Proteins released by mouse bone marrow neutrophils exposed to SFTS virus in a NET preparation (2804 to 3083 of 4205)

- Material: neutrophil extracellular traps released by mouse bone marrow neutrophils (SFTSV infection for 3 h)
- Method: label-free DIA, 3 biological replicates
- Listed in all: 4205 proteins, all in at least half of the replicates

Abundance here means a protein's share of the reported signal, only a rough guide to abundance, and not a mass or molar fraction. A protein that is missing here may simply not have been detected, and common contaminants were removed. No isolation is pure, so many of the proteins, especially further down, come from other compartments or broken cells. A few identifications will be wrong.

symbol	protein_name	amount (ppm)	detected_in	usual_location
Tdp1	Tyrosyl-DNA phosphodiesterase 1	22	3/3	nucleus and cytoplasm
Sympk	Symplekin	21	3/3	cytoplasm and cytoskeleton
Mix23	Protein MIX23	21	3/3	
Cluh	Clustered mitochondria protein homolog	21	3/3	cytoplasm and cytoplasmic granule
Ppil4	Peptidyl-prolyl cis-trans isomerase-like 4	21	3/3	nucleus
Yars2	Tyrosine--tRNA ligase, mitochondrial	21	3/3	mitochondrion
Gtf2i	General transcription factor II-I	21	3/3	cytoplasm and nucleus
Trem3	Triggering receptor expressed on myeloid cells 3	21	3/3	cell membrane
Ythdf3	YTH domain-containing family protein 3	21	3/3	cytoplasm and cytosol
Cr1l	Complement component receptor 1-like protein	21	3/3	membrane
Col11a2	Collagen alpha-2(XI) chain	21	3/3	secreted and extracellular space
Ciao1	Probable cytosolic iron-sulfur protein assembly protein CIAO1	21	3/3	cytoplasm
Pcdh9	Protocadherin 9	21	3/3	
Dync1li2	Cytoplasmic dynein 1 light intermediate chain 2	21	3/3	cytoplasm and cytoskeleton
Sec16a	Protein transport protein Sec16A	21	3/3	endoplasmic reticulum and Golgi
Thoc6	THO complex subunit 6 homolog	21	3/3	nucleus
Bccip	BRCA2 and CDKN1A-interacting protein	21	3/3	nucleus and cytoplasm
Cnpy4	Protein canopy homolog 4	21	3/3	secreted
Wtap	Pre-mRNA-splicing regulator WTAP	21	3/3	nucleus and nucleoplasm
Larp4b	La-related protein 4B	21	3/3	cytoplasm and cytosol
Ube4b	Ubiquitin conjugation factor E4 B	21	3/3	cytoplasm and nucleus
Nup85	Nuclear pore complex protein Nup85	21	3/3	nucleus and nuclear pore complex
Rps24	Small ribosomal subunit protein eS24	21	3/3	cytoplasm and nucleus
Pir	Pirin	21	3/3	nucleus and cytoplasm
Eif2b1	Translation initiation factor eIF2B subunit alpha	21	3/3	cytoplasm and cytosol
Bacc1	BPTF-associated chromatin complex component 1	21	2/3	nucleus
Rbm5	RNA-binding protein 5	21	3/3	nucleus
Rbbp5	Retinoblastoma-binding protein 5	21	3/3	nucleus
Wdr4	tRNA (guanine-N(7)-)-methyltransferase non-catalytic subunit WDR4	21	3/3	nucleus and chromosome
Ralgapa1	Ral GTPase-activating protein subunit alpha-1	21	3/3	cytoplasm and nucleus
Acacb/Acaca	Acetyl-CoA carboxylase 2	21	3/3	mitochondrion
Washc5	WASH complex subunit 5	21	3/3	cytoplasm and cytosol
Ovca2	Esterase OVCA2	21	3/3	
Tm9sf2	Transmembrane 9 superfamily member 2	21	3/3	endosome membrane and Golgi
Cdc73	Parafibromin	21	3/3	nucleus
Dhx16	RNA helicase	21	3/3	
Ly75	Lymphocyte antigen 75	21	3/3	membrane
Isg20	Interferon-stimulated gene 20 kDa protein	21	3/3	nucleus and nucleolus
Pfkfb1/Pfkfb4	6-phosphofructo-2-kinase/fructose-2,6-bisphosphatase 1	21	3/3	
Neu1	Sialidase-1	21	3/3	lysosome and cell membrane
Trappc13	Trafficking protein particle complex subunit 13	21	3/3	
Dhx38	RNA helicase	21	3/3	
Papss2	Bifunctional 3'-phosphoadenosine 5'-phosphosulfate synthase 2	21	3/3	
Cpsf2	Cleavage and polyadenylation specificity factor subunit 2	21	3/3	nucleus
Scyl2	SCY1-like protein 2	21	3/3	cytoplasmic vesicle and clathrin-coated vesicle
Rnasel	2-5A-dependent ribonuclease	21	3/3	cytoplasm and mitochondrion
Skic3	Superkiller complex protein 3	21	3/3	cytoplasm and nucleus
Stx4	Syntaxin-4	21	3/3	cell membrane and cell projection
Rbm17	Splicing factor 45	21	3/3	nucleus
Exoc1	Exocyst complex component 1	21	3/3	midbody and midbody ring
Cpsf4	Cleavage and polyadenylation specificity factor subunit 4	21	3/3	nucleus
Ubr2	E3 ubiquitin-protein ligase UBR2	21	3/3	nucleus and chromosome
Cc2d1b	Coiled-coil and C2 domain-containing protein 1B	21	3/3	nucleus
Utp25	U3 small nucleolar RNA-associated protein 25 homolog	21	3/3	nucleus and nucleolus
Sap30bp	SAP30-binding protein	21	3/3	nucleus
Poglut2	Protein O-glucosyltransferase 2	21	3/3	endoplasmic reticulum
Akap13	A-kinase anchor protein 13	21	3/3	cytoplasm and cytosol
Hexim1	Protein HEXIM1	21	3/3	nucleus and cytoplasm
Tbck	TBC domain-containing protein kinase-like protein	21	3/3	cytoplasm and cytoskeleton
Dis3	Exosome complex exonuclease RRP44	21	3/3	cytoplasm and nucleus
Camk2g	Calcium/calmodulin-dependent protein kinase type II subunit gamma	21	3/3	sarcoplasmic reticulum membrane
Prrc1	Protein PRRC1	20	3/3	Golgi and cytoplasm
Gpd2	Glycerol-3-phosphate dehydrogenase, mitochondrial	20	3/3	mitochondrion
Tm9sf3	Transmembrane 9 superfamily member 3	20	3/3	membrane
Wdr44	WD repeat-containing protein 44	20	3/3	cytoplasm and cytosol
Tbcel	Tubulin-specific chaperone cofactor E-like protein	20	3/3	cytoplasm and cytoskeleton
Snap29	Synaptosomal-associated protein 29	20	3/3	cytoplasm and Golgi
Clstn2	Calsyntenin-2	20	3/3	postsynaptic cell membrane and endoplasmic reticulum
Camk1d	Calcium/calmodulin-dependent protein kinase type 1D	20	3/3	cytoplasm and nucleus
Tbc1d24	TBC1 domain family member 24	20	3/3	cell membrane and cytoplasm
Mxd1	Max dimerization protein 1	20	2/3	nucleus
Nemf	Ribosome quality control complex subunit NEMF	20	3/3	cytoplasm and cytosol
Rbck1	RanBP-type and C3HC4-type zinc finger-containing protein 1	20	3/3	
Fntb	Protein farnesyltransferase subunit beta	20	3/3	
Ncaph2	Condensin-2 complex subunit H2	20	3/3	nucleus
Scly	Selenocysteine lyase	20	3/3	cytoplasm and cytosol
Uhrf1	E3 ubiquitin-protein ligase UHRF1	20	3/3	nucleus
C1qbp	Complement component 1 Q subcomponent-binding protein, mitochondrial	20	3/3	mitochondrion and nucleus
Myl9	Myosin regulatory light polypeptide 9	20	3/3	cytoplasm and cytoskeleton
Brcc3	Lys-63-specific deubiquitinase BRCC36	20	3/3	nucleus and cytoplasm
Ppig	Peptidyl-prolyl cis-trans isomerase G	20	3/3	nucleus
Erg	Transcriptional regulator ERG	20	3/3	nucleus and cytoplasm
Hikeshi	Protein Hikeshi	20	3/3	cytoplasm and cytosol
Cdk5	Cyclin-dependent kinase 5	20	3/3	nucleus and cytoplasm
Ercc6l	DNA excision repair protein ERCC-6-like	20	3/3	chromosome and centromere
Pik3ap1	Phosphoinositide 3-kinase adapter protein 1	20	3/3	cytoplasm and cell membrane
Clasp1	CLIP-associating protein 1	20	3/3	cytoplasm and cytoskeleton
Spcs2	Signal peptidase complex subunit 2	20	3/3	endoplasmic reticulum
Aspscr1	Tether containing UBX domain for GLUT4	20	3/3	endomembrane system and endoplasmic reticulum
Kdm1a	Lysine-specific histone demethylase 1A	20	3/3	nucleus and chromosome
Lipe	Hormone-sensitive lipase	20	3/3	cell membrane and membrane
Strip1	Striatin-interacting protein 1	20	3/3	cytoplasm
Tfrc	Transferrin receptor protein 1	20	3/3	cell membrane and melanosome
Vps13c	Intermembrane lipid transfer protein VPS13C	20	3/3	mitochondrion and lipid droplet
Dido1	Death-inducer obliterator 1	20	3/3	cytoplasm and nucleus
Ciao2a	Cytosolic iron-sulfur assembly component 2A	20	3/3	cytoplasm
Rbpj	Recombining binding protein suppressor of hairless	20	3/3	nucleus and cytoplasm
Riok3	Serine/threonine-protein kinase RIO3	20	3/3	cytoplasm
Aoah	Acyloxyacyl hydrolase	20	3/3	secreted and cytoplasmic vesicle
Kctd10	BTB/POZ domain-containing adapter for CUL3-mediated RhoA degradation protein 3	20	3/3	nucleus
Ttll12	Tubulin--tyrosine ligase-like protein 12	20	3/3	cytoplasm and midbody
Brox	BRO1 domain-containing protein BROX	20	3/3	nucleus
Pak1ip1	p21-activated protein kinase-interacting protein 1	20	3/3	nucleus and nucleolus
Apob	Apolipoprotein B-100	20	3/3	cytoplasm and secreted
Vti1b	Vesicle transport through interaction with t-SNAREs homolog 1B	20	3/3	early endosome membrane and late endosome membrane
Dok2	Docking protein 2	20	3/3	
Gorasp2	Golgi reassembly-stacking protein 2	20	3/3	Golgi and endoplasmic reticulum
Usp19	Ubiquitin carboxyl-terminal hydrolase 19	20	3/3	endoplasmic reticulum
Maea	E3 ubiquitin-protein transferase MAEA	20	3/3	cytoplasm and nucleus
Cd68	Macrosialin	20	3/3	endosome membrane and lysosome
Cwf19l1	CWF19-like protein 1	20	3/3	
Smarcc1	SWI/SNF complex subunit SMARCC1	20	3/3	nucleus and cytoplasm
Atxn3	Ataxin-3	20	3/3	nucleus and lysosome
Exosc5	Exosome complex component RRP46	20	3/3	nucleus and nucleolus
Crnkl1	Crooked neck-like protein 1	20	3/3	nucleus
Irf3	Interferon regulatory factor 3	20	3/3	cytoplasm and nucleus
Mgat2	Alpha-1,6-mannosyl-glycoprotein 2-beta-N-acetylglucosaminyltransferase	20	3/3	Golgi
Tmem43	Transmembrane protein 43	20	3/3	endoplasmic reticulum and nucleus
Stx12	Syntaxin-12	20	3/3	endosome membrane and Golgi
Araf	Serine/threonine-protein kinase A-Raf	20	3/3	
Xrn1	5'-3' exoribonuclease 1	20	3/3	cytoplasm
Aatk	Serine/threonine-protein kinase LMTK1	20	3/3	membrane and cytoplasm
Parp3	Protein mono-ADP-ribosyltransferase PARP3	20	3/3	nucleus and chromosome
Tnks1bp1	182 kDa tankyrase-1-binding protein	20	3/3	nucleus and cytoplasm
Spr	Sepiapterin reductase	20	3/3	cytoplasm
Selenoh	Selenoprotein H	20	3/3	
Golph3	Golgi phosphoprotein 3	20	3/3	Golgi and mitochondrion
Scamp2	Secretory carrier-associated membrane protein 2	20	3/3	Golgi and recycling endosome membrane
Nelfa	Negative elongation factor A	20	3/3	nucleus
Ssna1	Microtubule nucleation factor SSNA1	19	3/3	nucleus and cytoplasm
Dlgap4	Disks large-associated protein 4	19	3/3	membrane
Arfgap2	ADP-ribosylation factor GTPase-activating protein 2	19	3/3	cytoplasm and Golgi
Sec24b	SEC24 homolog B, COPII coat complex component	19	3/3	
Bco1	Beta,beta-carotene 15,15'-dioxygenase	19	3/3	cytoplasm and cytosol
Naa50	N-alpha-acetyltransferase 50	19	3/3	cytoplasm and nucleus
Vamp7	Vesicle-associated membrane protein 7	19	3/3	cytoplasmic vesicle and secretory vesicle membrane
Prkab1	5'-AMP-activated protein kinase subunit beta-1	19	3/3	
Bag2	BAG family molecular chaperone regulator 2	19	3/3	
Pbk	Lymphokine-activated killer T-cell-originated protein kinase	19	3/3	
Nup210	Nuclear pore membrane glycoprotein 210	19	3/3	nucleus and nuclear pore complex
Mob4	MOB-like protein phocein	19	3/3	cytoplasm and perinuclear region
Kntc1	Kinetochore-associated protein 1	19	3/3	cytoplasm and nucleus
Usp8	Ubiquitin carboxyl-terminal hydrolase 8	19	3/3	cytoplasm and nucleus
Hdac2	Histone deacetylase 2	19	3/3	nucleus and cytoplasm
Fcsk	L-fucose kinase	19	3/3	
Mtor	Serine/threonine-protein kinase mTOR	19	3/3	lysosome and endoplasmic reticulum
Elac2	Zinc phosphodiesterase ELAC protein 2	19	3/3	mitochondrion and nucleus
Pcif1	mRNA (2'-O-methyladenosine-N(6)-)-methyltransferase	19	3/3	nucleus
Braf	Serine/threonine-protein kinase B-raf	19	3/3	nucleus and cytoplasm
Isca2	Iron-sulfur cluster assembly 2 homolog, mitochondrial	19	3/3	mitochondrion
Arl1	ADP-ribosylation factor-like protein 1	19	3/3	Golgi and membrane
Chp1	Calcineurin B homologous protein 1	19	3/3	nucleus and cytoplasm
Stxbp3	Syntaxin-binding protein 3	19	3/3	cytoplasm and cytosol
Dhrs1	Dehydrogenase/reductase SDR family member 1	19	3/3	endoplasmic reticulum
Psd4	PH and SEC7 domain-containing protein 4	19	3/3	cell membrane and cell projection
Psme4	Proteasome activator complex subunit 4	19	3/3	cytoplasm and cytosol
Polr2g	DNA-directed RNA polymerase II subunit RPB7	19	3/3	nucleus
Etv6	Transcription factor ETV6	19	3/3	nucleus
Thumpd3	tRNA (guanine(6)-N(2))-methyltransferase THUMP3	19	3/3	cytoplasm
Lonp1	Lon protease homolog, mitochondrial	19	3/3	mitochondrion
Exosc3	Exosome complex component RRP40	19	3/3	cytoplasm and nucleus
Washc1	WASH complex subunit 1	19	3/3	early endosome membrane and recycling endosome membrane
Eefsec	Selenocysteine-specific elongation factor	19	3/3	cytoplasm and nucleus
Pelo	Protein pelota homolog	19	3/3	cytoplasm
Arl6ip1	ADP-ribosylation factor-like protein 6-interacting protein 1	19	3/3	endomembrane system and endoplasmic reticulum
Gbf1	Golgi-specific brefeldin A-resistance guanine nucleotide exchange factor 1	19	3/3	Golgi and endoplasmic reticulum
Immt	MICOS complex subunit Mic60	19	2/3	mitochondrion
Afdn	Afadin	19	3/3	cell junction and adherens junction
Tnip1	TNFAIP3-interacting protein 1	19	3/3	cytoplasm and nucleus
Pold2	DNA polymerase delta subunit 2	19	3/3	nucleus
Daglb	Diacylglycerol lipase-beta	19	3/3	cell membrane
Atp2a2	Sarcoplasmic/endoplasmic reticulum calcium ATPase 2	19	2/3	endoplasmic reticulum and sarcoplasmic reticulum membrane
Aasdhppt	L-aminoadipate-semialdehyde dehydrogenase-phosphopantetheinyl transferase	19	3/3	cytoplasm and cytosol
Eci1	Enoyl-CoA delta isomerase 1, mitochondrial	19	3/3	mitochondrion
Nfu1	NFU1 iron-sulfur cluster scaffold homolog, mitochondrial	19	3/3	mitochondrion and cytoplasm
Pdpk1	3-phosphoinositide-dependent protein kinase 1	19	3/3	cytoplasm and nucleus
Gng5	Guanine nucleotide-binding protein G(I)/G(S)/G(O) subunit gamma-5	19	3/3	cell membrane
Ifi30	Gamma-interferon-inducible lysosomal thiol reductase	19	3/3	secreted and lysosome
Cdc16	Cell division cycle protein 16 homolog	19	3/3	
Atf1/Creb1	Cyclic AMP-dependent transcription factor ATF-1	19	2/3	nucleus
Arhgef7	Rho guanine nucleotide exchange factor 7	19	3/3	cell junction and focal adhesion
Itch	E3 ubiquitin-protein ligase Itchy	19	3/3	cell membrane and cytoplasm
Reln	Reelin	19	3/3	secreted and extracellular space
Cd37	Leukocyte antigen CD37	19	3/3	cell membrane
Uqcrfs1	Cytochrome b-c1 complex subunit Rieske, mitochondrial	19	3/3	mitochondrion
Git1	ARF GTPase-activating protein GIT1	19	3/3	cytoplasm and presynapse
Htra2	Serine protease HTRA2, mitochondrial	19	3/3	mitochondrion
Ankhd1	Ankyrin repeat and KH domain containing 1	19	3/3	
Gng2	Guanine nucleotide-binding protein G(I)/G(S)/G(O) subunit gamma-2	19	3/3	cell membrane
Mbnl3	Muscleblind-like protein 3	19	3/3	nucleus and cytoplasm
Atp11b	Phospholipid-transporting ATPase IF	18	3/3	recycling endosome membrane and early endosome
Icoslg	ICOS ligand	18	3/3	cell membrane
Btd	Biotinidase	18	3/3	secreted and extracellular space
Wdr55	WD repeat-containing protein 55	18	3/3	nucleus and nucleolus
Tsc22d2	TSC22 domain family protein 2	18	3/3	
Rtf1	RNA polymerase-associated protein RTF1 homolog	18	3/3	nucleus and nucleoplasm
Ccdc12	Coiled-coil domain-containing protein 12	18	3/3	
Man2c1	Alpha-mannosidase 2C1	18	3/3	cytoplasm
Dhrs7	Dehydrogenase/reductase SDR family member 7	18	3/3	endoplasmic reticulum
Trappc10	Trafficking protein particle complex subunit 10	18	3/3	Golgi
Rrp9	U3 small nucleolar RNA-interacting protein 2	18	3/3	nucleus and nucleolus
Gaa	Lysosomal alpha-glucosidase	18	3/3	lysosome
Tmem63a	Mechanosensitive cation channel TMEM63A	18	3/3	lysosome and early endosome membrane
Mindy3	Ubiquitin carboxyl-terminal hydrolase MINDY-3	18	3/3	nucleus
Ncoa5	Nuclear receptor coactivator 5	18	3/3	nucleus
Scpep1	Retinoid-inducible serine carboxypeptidase	18	3/3	secreted
Nr3c1	Glucocorticoid receptor	18	3/3	cytoplasm and nucleus
Mesd	LRP chaperone MESD	18	3/3	endoplasmic reticulum
Ntmt1	N-terminal Xaa-Pro-Lys N-methyltransferase 1	18	3/3	nucleus
Serpina3k	Serine protease inhibitor A3K	18	3/3	secreted
Snx20	Sorting nexin-20	18	3/3	early endosome membrane and cell membrane
Sphk2	Sphingosine kinase 2	18	3/3	lysosome and cytoplasm
Icam1	Intercellular adhesion molecule 1	18	3/3	membrane
Syap1	Synapse-associated protein 1	18	3/3	cytoplasm and perinuclear region
Eed	Polycomb protein EED	18	3/3	nucleus and chromosome
Myo1b	Unconventional myosin-Ib	18	3/3	
Oxr1	Oxidation resistance protein 1	18	3/3	mitochondrion and nucleus
Eif2ak2	Interferon-induced, double-stranded RNA-activated protein kinase	18	3/3	cytoplasm and nucleus
Agfg2	Arf-GAP domain and FG repeat-containing protein 2	18	3/3	
Mrfap1	MORF4 family-associated protein 1	18	3/3	nucleus and cytoplasm
Anapc2	Anaphase-promoting complex subunit 2	18	3/3	
Aamdc	Mth938 domain-containing protein	18	3/3	cytoplasm
Atp6v0a1	V-type proton ATPase 116 kDa subunit a 1	18	3/3	cytoplasmic vesicle and clathrin-coated vesicle membrane
Ppp1r11	E3 ubiquitin-protein ligase PPP1R11	18	3/3	
Sntb2	Beta-2-syntrophin	18	3/3	membrane and cytoplasmic vesicle
Jak1	Tyrosine-protein kinase JAK1	18	3/3	endomembrane system
Trim12c	Tripartite motif-containing protein 5	18	3/3	
Iws1	Protein IWS1 homolog	18	3/3	nucleus
Pxk	PX domain-containing protein kinase-like protein	18	3/3	cytoplasm and cell membrane
Ep300	Histone acetyltransferase p300	18	3/3	cytoplasm and nucleus
Sec61a1	Protein transport protein Sec61 subunit alpha isoform 1	18	3/3	endoplasmic reticulum
Fah	Fumarylacetoacetase	18	3/3	
Sirt2	NAD-dependent protein deacetylase sirtuin-2	18	3/3	nucleus and cytoplasm
Ate1	Arginyl-tRNA--protein transferase 1	18	3/3	nucleus and cytoplasm
Rheb	GTP-binding protein Rheb	18	3/3	endomembrane system and lysosome
Trmt5	tRNA (guanine(37)-N(1))-methyltransferase	18	3/3	mitochondrion and nucleus
Atl3	Atlastin-3	18	3/3	endoplasmic reticulum
Spp1	Osteopontin	18	3/3	secreted
Zpr1	Zinc finger protein ZPR1	18	3/3	nucleus and cytoplasm
Ubqln4	Ubiquilin-4	18	3/3	nucleus and cytoplasm
Dr1	Protein Dr1	18	3/3	nucleus
Rbm4/Rbm4b	RNA-binding protein 4	18	3/3	nucleus and nucleolus
Birc6	Dual E2 ubiquitin-conjugating enzyme/E3 ubiquitin-protein ligase BIRC6	18	3/3	Golgi and endosome
Vps51	Vacuolar protein sorting-associated protein 51 homolog	18	3/3	Golgi and recycling endosome
Ssr1	Translocon-associated protein subunit alpha	18	2/3	endoplasmic reticulum
Prp4k	Serine/threonine-protein kinase PRP4 homolog	18	3/3	nucleus and chromosome
Gatad2a	Transcriptional repressor p66 alpha	18	3/3	nucleus and chromosome
Myl11	Myosin regulatory light chain 11	18	3/3	
Rgs3	Regulator of G-protein signaling 3	18	3/3	cytoplasm and cell membrane
Dnajb6	DnaJ homolog subfamily B member 6	18	3/3	cytoplasm and perinuclear region
Junb	Transcription factor JunB	18	3/3	nucleus
Specc1	Cytospin-B	17	3/3	nucleus and membrane
Nt5c3b	7-methylguanosine phosphate-specific 5'-nucleotidase	17	3/3	cytoplasm
Renbp	N-acylglucosamine 2-epimerase	17	3/3	
Pcyox1	Prenylcysteine oxidase 1	17	3/3	lysosome
Nup155	Nuclear pore complex protein Nup155	17	3/3	nucleus and nuclear pore complex
Naprt	Nicotinate phosphoribosyltransferase	17	3/3	cytoplasm and cytosol
Chst14	Carbohydrate sulfotransferase 14	17	3/3	Golgi
Gstm5	Glutathione S-transferase Mu 5	17	3/3	cytoplasm
Klhl18	Kelch-like protein 18	17	3/3	
Acsl4	Long-chain-fatty-acid--CoA ligase 4	17	3/3	mitochondrion and peroxisome
Prrc2a	Protein PRRC2A	17	3/3	cytoplasm and nucleus
Enah	Protein enabled homolog	17	3/3	cytoplasm and cytoskeleton
Upf2	Regulator of nonsense transcripts 2	17	3/3	cytoplasm and perinuclear region
Acod1	Cis-aconitate decarboxylase	17	3/3	mitochondrion
Atp5me	ATP synthase F(0) complex subunit e, mitochondrial	17	3/3	mitochondrion
Ggct	Gamma-glutamylcyclotransferase	17	3/3	
Siglec12	Sialic acid-binding Ig-like lectin 12	17	3/3	membrane
Sdf2l1	Stromal cell-derived factor 2-like protein 1	17	3/3	endoplasmic reticulum
Rrm2b	Ribonucleoside-diphosphate reductase subunit M2 B	17	3/3	cytoplasm and nucleus
Bcap31	B-cell receptor-associated protein 31	17	3/3	endoplasmic reticulum
Vps53	Vacuolar protein sorting-associated protein 53 homolog	17	3/3	Golgi and endosome membrane
Dnmbp	Dynamin-binding protein	17	3/3	cytoplasm and Golgi
Tbce	Tubulin-specific chaperone E	17	3/3	cytoplasm and cytoskeleton
Mybbp1a	Myb-binding protein 1A	17	3/3	nucleus and nucleolus
Aak1	AP2-associated protein kinase 1	17	3/3	cell membrane and membrane
Wac	WW domain-containing adapter protein with coiled-coil	17	3/3	nucleus
Ddx60	DExD/H box helicase 60	17	3/3	
Tnxb	Tenascin XB	17	3/3	
Ppp1r21	Protein phosphatase 1 regulatory subunit 21	17	3/3	early endosome